pnp – Polyribonucleotide nucleotidyltransferase, Gluconacetobacter diazotrophicus [A9HF35]

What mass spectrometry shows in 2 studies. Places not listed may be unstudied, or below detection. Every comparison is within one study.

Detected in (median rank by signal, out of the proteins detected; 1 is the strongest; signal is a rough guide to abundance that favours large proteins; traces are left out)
cultured cells  #350 of 690 (1 study)

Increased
2.5 mM CoCl2 vs untreated — Gluconacetobacter diazotrophicus PAL5 cells grown to exponential phase — 1.6-fold (n=3)
3.5 mM zinc chloride (12 h) vs untreated — Gluconacetobacter diazotrophicus PAL5 cell cultures — 3.5-fold (n=3)